Title: ZMO1012 (Uncharacterized protein), Zymomonas mobilis

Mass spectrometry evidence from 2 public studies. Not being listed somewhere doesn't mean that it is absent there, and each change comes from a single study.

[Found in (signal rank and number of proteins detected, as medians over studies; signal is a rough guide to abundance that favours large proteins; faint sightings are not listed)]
cultured cells; rank 860 of 1500 (1 study)

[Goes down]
cellobiose-adapted growth vs glucose growth, in cell pellets of Zymomonas mobilis ZM4 expressing Caulobacter crescentus glycosyl hydrolase GH3: 3.1× (n=3)
0.8 M ethanol vs untreated minimal medium, in Zymomonas mobilis ZM4 cultures grown anaerobically: 3.7× (n=3)